**Protein STRICTOSIDINE SYNTHASE-LIKE 11 (SSL11), Arabidopsis thaliana**

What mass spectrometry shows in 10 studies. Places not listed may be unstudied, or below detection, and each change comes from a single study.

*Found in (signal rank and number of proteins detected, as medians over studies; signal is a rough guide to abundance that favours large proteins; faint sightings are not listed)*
leaf: rank 1700 of 4300 (1 study)
cell suspension culture: rank 1800 of 4800 (1 study)
seedling: rank 2800 of 5800 (3 studies, 2100 to 2800)
root: rank 3300 of 7300 (2 studies, 2700 to 4000)
whole plant: rank 5200 of 10000 (1 study)

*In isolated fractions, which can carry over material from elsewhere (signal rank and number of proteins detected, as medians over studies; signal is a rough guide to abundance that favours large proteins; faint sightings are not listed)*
rosette, apoplast: rank 230 of 780 (1 study)

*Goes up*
72 h white light vs 0 h (etiolated) — whole seedlings of Arabidopsis thaliana Col-0 grown 3 days in the dark — 3.6× (n=3)
light-grown vs dark-grown — Arabidopsis thaliana cell suspension cultures — 5.5× (n=4)

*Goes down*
cold acclimation vs non-acclimated — apoplastic cell wall-associated proteins extracted with CaCl2 from rosettes of Arabidopsis thaliana accession Col-0 — 1.6× (n=4)
cold acclimation vs non-acclimated — apoplastic cell wall-associated proteins extracted with CaCl2 from rosettes of Arabidopsis thaliana accession N14 — 1.9× (n=4)